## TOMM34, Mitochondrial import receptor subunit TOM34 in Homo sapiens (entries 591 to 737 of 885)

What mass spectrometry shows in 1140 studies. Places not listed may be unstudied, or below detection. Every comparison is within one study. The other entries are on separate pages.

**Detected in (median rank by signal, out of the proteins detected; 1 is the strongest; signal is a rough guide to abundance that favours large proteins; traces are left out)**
HLE-B3 cells — rank 2500 of 4600 (1 study)
melanoma — rank 3100 of 7300 (3 studies, 1300 to 3900)
entorhinal cortex — rank 2500 of 4800 (1 study)
skeletal muscle myotubes — rank 2100 of 3400 (2 studies, 2100 to 2200)
cervical squamous cell carcinoma cells — rank 2900 of 6300 (1 study)
OV231 cells — rank 3100 of 7200 (1 study)
neurons — rank 2800 of 5800 (1 study)
proximal tubular epithelial cells — rank 3000 of 6400 (1 study)
SCC-25 cells — rank 2100 of 3300 (1 study)
skin tumor — rank 3000 of 6500 (1 study)
kidney — rank 2500 of 4500 (3 studies, 2400 to 3400)
ABC-1 cells — rank 2200 of 3300 (1 study)
stem cell-derived cardiomyocyte aggregates — rank 2400 of 4000 (1 study)
bone marrow mesenchymal stromal cells — rank 2900 of 5800 (1 study)
PeTa cells — rank 2300 of 3700 (1 study)
MUTZ-3 cells — rank 2400 of 4200 (1 study)
WaGa cells (Homo sapiens with Merkel cell polyomavirus) — rank 2500 of 4200 (1 study)
pancreatic tumor — rank 3500 of 8200 (2 studies, 2600 to 4300)
UPMM3 cells — rank 2200 of 3200 (1 study)
urinary bladder — rank 2600 of 4600 (1 study)
MKL-1 cells (Homo sapiens with Merkel cell polyomavirus) — rank 2400 of 3900 (1 study)
tonsil — rank 2700 of 5000 (1 study)
UPMD2 cells — rank 2200 of 3200 (1 study)
medulloblastoma tumor — rank 3500 of 8300 (1 study)
kidney organoids — rank 2400 of 3800 (2 studies, 1900 to 2900)
transplanted colon organoids — rank 2600 of 4700 (1 study)
IMR-32 cells — rank 2200 of 3200 (1 study)
nasal mucosa — rank 2500 of 4000 (1 study)
skin — rank 2700 of 5000 (2 studies, 2100 to 3400)
monocyte-derived macrophages — rank 3000 of 5800 (4 studies, 840 to 3300)
cardiac organoids — rank 2800 of 5200 (2 studies, 2300 to 3400)
skeletal muscle — rank 2500 of 4200 (3 studies, 2100 to 2900)
hepatic progenitor cells — rank 2300 of 3400 (1 study)
pelvis bone marrow — rank 2900 of 5500 (1 study)
frontal cortex — rank 2900 of 5500 (2 studies, 2000 to 3900)
spleen — rank 2300 of 3200 (1 study)
Tig120 fibroblasts — rank 2300 of 3500 (1 study)
left ventricle — rank 3300 of 6700 (2 studies, 2800 to 3700)
valve interstitial cells — rank 3500 of 7600 (1 study)
peripheral blood leukocytes — rank 2600 of 4100 (1 study)
iPSC-derived macrophages — rank 3400 of 7200 (2 studies, 2000 to 4900)
kidney cortex — rank 3200 of 6200 (1 study)
soleus muscle — rank 2800 of 4700 (2 studies, 2300 to 3300)
cerebral cortex — rank 3100 of 5600 (3 studies, 2900 to 3100)
NCI-H660 cells — rank 4000 of 9500 (1 study)
colon — rank 2800 of 4800 (3 studies, 2700 to 3100)
meibomian gland carcinoma cells — rank 2500 of 3800 (1 study)
bone marrow plasma cells — rank 3200 of 5900 (1 study)
colon goblet cells — rank 3400 of 6800 (1 study)
pheochromocytoma cells — rank 2500 of 3600 (1 study)
CD4+ CAR-T cells — rank 3000 of 5100 (1 study)
K029A cells — rank 3500 of 6600 (1 study)
primary hepatocytes — rank 3200 of 5400 (2 studies, 3000 to 3300)
LGG275 astrocytoma cells — rank 3100 of 5300 (1 study)
CD8+ CAR-T cells — rank 3500 of 6400 (1 study)
lentoid bodies — rank 4100 of 8700 (1 study)
colon mucosa — rank 3100 of 4900 (1 study)
placenta barrier model — rank 3700 of 7000 (1 study)
bronchial epithelial cells (Homo sapiens with Severe acute respiratory syndrome-related coronavirus) — rank 3400 of 5400 (1 study)
substantia nigra — rank 3200 of 5000 (2 studies, 2900 to 3600)
D283 Med cells — rank 4500 of 9600 (1 study)
temporal cortex — rank 3400 of 5300 (1 study)
peripheral blood leukemia cells — rank 3500 of 5600 (3 studies, 2700 to 3500)
peripheral blood AML blasts — rank 3500 of 5500 (1 study)
craniopharyngioma — rank 3400 of 5300 (1 study)
jejunal mucosa — rank 3800 of 6400 (1 study)
bronchial epithelial cells (Homo sapiens with Severe acute respiratory syndrome coronavirus 2) — rank 3500 of 5400 (1 study)
liver spheroids — rank 3700 of 5900 (1 study)
cultured adipocytes — rank 3800 of 6000 (1 study)
PEO1 cells — rank 3900 of 6300 (1 study)
A549-ACE2 cells (Homo sapiens with Severe acute respiratory syndrome-related coronavirus) — rank 3800 of 5700 (1 study)
synovial membrane — rank 4300 of 7000 (1 study)
white matter — rank 4300 of 6900 (1 study)
exocrine pancreas parenchyma — rank 4000 of 5900 (1 study)
intestinal organoid monolayers (Homo sapiens with microbial community) — rank 4200 of 6300 (1 study)
liver sinusoidal endothelial cells — rank 4500 of 6800 (1 study)

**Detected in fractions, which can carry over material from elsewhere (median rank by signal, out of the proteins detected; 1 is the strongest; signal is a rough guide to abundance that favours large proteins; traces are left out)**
MDA-MB-231 cells, nucleus — rank 300 of 4600 (1 study)
MDA-MB-231 cells, culture medium — rank 340 of 3000 (1 study)
IMR-90 cells, insoluble fraction — rank 600 of 7300 (1 study)
MDA-MB-231 cells, sheddome supernatant — rank 340 of 2100 (1 study)
U2OS cells, mitochondrial membranes — rank 540 of 3600 (1 study)
PC-3 cells, membranes — rank 640 of 4600 (1 study)
U2OS cells, mitochondria — rank 450 of 2100 (1 study)
NCI-H358 cells in decellularized lung scaffold, extracellular matrix extract (Homo sapiens with Rattus norvegicus) — rank 540 of 3000 (1 study)
HEK293 cells, soluble fraction — rank 720 of 4300 (1 study)
C-33 A cells, cytoplasm — rank 550 of 2300 (1 study)
MDA-MB-231 cells, membranes — rank 780 of 4300 (1 study)
HEK293F cells, cytoplasm — rank 960 of 5700 (1 study)
SHEP21N cells, membranes — rank 720 of 3200 (1 study)
MIA PaCa-2 cells, soluble fraction — rank 580 of 2000 (1 study)
iPSC-derived motor neurons, synaptosomes — rank 780 of 3300 (1 study)
MDA-MB-231 cells, cytosol — rank 900 of 4200 (1 study)
P493-6 cells, membranes — rank 750 of 2700 (1 study)
HEK293F cells, cytosol — rank 780 of 2900 (1 study)
K562 cells, NP-40-soluble fraction — rank 1100 of 5400 (1 study)
BEAS-2B cells, cytoplasm — rank 970 of 3800 (1 study)
virions (Zaire ebolavirus with Homo sapiens) — rank 930 of 3300 (1 study)
BLaER1 cells, chromatin — rank 1100 of 4800 (1 study)
fibroblasts, cytosol — rank 1300 of 6100 (1 study)
fibroblasts, cytosol (Homo sapiens with Murine respirovirus) — rank 1300 of 5900 (1 study)
iPSC-derived cardiac fibroblast matrix, decellularized extracellular matrix — rank 1300 of 5700 (1 study)
HEK293T cells, extracellular vesicles — rank 1100 of 4200 (1 study)
fibroblasts, organelles (Homo sapiens with Murine respirovirus) — rank 1500 of 6700 (1 study)
fibroblasts, organelles — rank 1500 of 6700 (1 study)
foreskin fibroblasts, cytoplasm — rank 1500 of 5900 (1 study)
Huh7 cells, cytoplasm — rank 1700 of 5700 (1 study)

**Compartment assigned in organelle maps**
cytosol — HEK293 cells, SGBS adipocytes, SGBS preadipocytes
cytoplasm — liver, HCT116 cells

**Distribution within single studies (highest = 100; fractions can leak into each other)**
pleura cancer cell lines 100, haematopoietic and lymphoid cancer cell lines 89, thyroid cancer cells 79, large intestine cancer cell lines 68, down to autonomic ganglia cancer cell lines 32
HCC1569 cells 100, HCC1937 cells 68, HCC1954 cells 64, BT-549 cells 59, down to MCF7 cells 41
BT-20 cells 100, HCC38 cells 85, SUM149PT cells 79, T47D cells 69, down to MCF7 cells 46
HCC2157 cells 100, HCC1937 cells 83, MDA-MB-231 cells 73, BT-549 cells 64, down to MDA-MB-468 cells 48
RKO cells 100, HT-29 cells 74, induced pluripotent stem cells 33
SIG-M5 cells 100, KG-1 cells 72, PL-21 cells 67, RS4;11 cells 66, down to EOL-1 cells 27
SK-MEL-1 cells 100, A375 cells 81, SH-4 cells 64, G-361 cells 52, down to RPMI-7951 cells 43
TANOUE cells 100, MN-60 cells 100, 697 cells 86, Kasumi-10 cells 66, down to COG-LL-355h cells 38
SU.86.86 cells 100, KYSE-270 cells 99, COR-L24 cells 89, TT cells 48
HFE cells 100, MKN cells 53, NUGC cells 35
CAL-33 cells 100, HEK293T cells 60, Jurkat cells 43, SK-N-AS cells 37
RPE1 cells 100, U2OS cells 87, HCT116 cells 72, HEK293T cells 46
HuH-6 cells 100, HepG2 cells 45, PH5CH hepatocytes 40, HLE cells 39, down to SNU-387 cells 20
SK-MEL-147 cells 100, NCI-H2030 cells 97, BLM cells 87, A431 cells 85, down to MCF7 cells 28
AsPC-1 cells 100, SW1990 cells 100, MIA PaCa-2 cells 98, Panc 10.05 cells 83, down to PANC-1 cells 32
RKO cells 100, HepG2 cells 79, U2OS cells 70, MCF7 cells 63, down to A549 cells 15
Huh-6 cells 100, PH5CM-LTb1 cells 53, PH5CH-LTm cells 50, HepG2 cells 45, down to SNU-387 cells 19
ES-2 cells 100, KURAMOCHI cells 40, OVSAHO cells 38, JHOC-5 cells 32, down to IGROV1 cells 16
MDA-MB-231 cells 100, BT-549 cells 56, MCF10A cells 32
fractions of MDA-MB-231 cells: small extracellular vesicles 100, blebbisomes 85, motile vesicles 60, large extracellular vesicles 37

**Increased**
PTGES3 CRISPRi knockdown vs control sgRNA — human 22Rv1 prostate cancer cells expressing CRISPRi — 1.6-fold (n=3)
NS1 G184R vs NS1 G184 virus (dsRNA-binding mutant, F103/M106 background) — human A549 cells — 1.7-fold (n=6)
adrenocortical tumour vs normal adrenal tissue — adrenal gland tissue from children — 2-fold (n=32)
SARS-CoV-2 infection vs mock — primary human brain astrocytes cultured from healthy cortical tissue — 1.6-fold (n=3)
HIV-1 and SARS-CoV-2 co-infection vs mock — primary human brain astrocytes cultured from healthy cortical tissue — 1.5-fold (n=3)
EBV infection (2 days) vs uninfected — primary B cells isolated from human peripheral blood and cultured — 1.6-fold (n=3)
EBV infection (4 days) vs uninfected — primary B cells isolated from human peripheral blood and cultured — 2.2-fold (n=3)
EBV infection (7 days) vs uninfected — primary B cells isolated from human peripheral blood and cultured — 2-fold (n=3)
EBV infection (14 days) vs uninfected — primary B cells isolated from human peripheral blood and cultured — 1.7-fold (n=3)
EBV infection (28 days) vs uninfected — primary B cells isolated from human peripheral blood and cultured — 1.5-fold (n=3)
triple-negative breast tumor vs matched adjacent non-tumor tissue — surgically resected breast tissue from patients with triple-negative breast cancer — 2.6-fold (n=9)
BT-549 triple-negative breast cancer cells vs non-tumorigenic MCF-10A cells — human BT-549 breast cancer cells vs human MCF-10A breast epithelial cells — 1.8-fold (n=9)
SARS-CoV-2 infection (24 h) vs mock — human Calu-3 cells — 1.7-fold (n=3)
anti-CD3/CD28 activation with IL-2 (24 h) vs unstimulated — human CD8+ T cells isolated from peripheral blood — quantified only in CD8 24 h (n=3)
primary colorectal carcinoma vs normal adjacent mucosa — colon tissue of patients with metastatic colorectal cancer — 3.6-fold (n=4)
colorectal cancer tumor vs adjacent normal tissue — colon tissue from colorectal cancer patients — 4-fold (n=45)
colorectal adenocarcinoma vs matched benign colonic mucosa — colorectal adenocarcinoma tissue of colorectal cancer patients vs colonic mucosa of colorectal cancer patients — 2.5-fold (n=15)
30 days of differentiation vs undifferentiated stem cells — human neocortex-derived neuroepithelial stem cell cultures — 2-fold (n=3)
90 days of differentiation vs undifferentiated stem cells — human neocortex-derived neuroepithelial stem cell cultures — 1.9-fold (n=3)